## 26S proteasome regulatory subunit 6B homolog (CTHT_0016320), Chaetomium thermophilum

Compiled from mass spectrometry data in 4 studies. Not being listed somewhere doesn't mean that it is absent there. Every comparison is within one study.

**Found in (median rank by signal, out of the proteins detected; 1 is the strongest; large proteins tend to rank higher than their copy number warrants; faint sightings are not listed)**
* mycelium	#240 of 3700 (1 study)
* cultured cells	#940 of 5000 (1 study)

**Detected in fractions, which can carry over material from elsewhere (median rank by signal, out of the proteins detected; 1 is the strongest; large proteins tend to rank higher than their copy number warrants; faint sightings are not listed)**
* cultured cells, high-molecular-weight SEC fractions	#130 of 3000 (1 study)

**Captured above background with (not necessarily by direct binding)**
* SND3-TwinStrep/CCDC47-FLAG pull-down vs wild-type control pull-down, both in the ribosome-pellet fraction, in ribosome-pellet fraction of anti-FLAG pull-downs from Chaetomium thermophilum membranes: quantified only in SND3/CCDC47 pellet (n=4)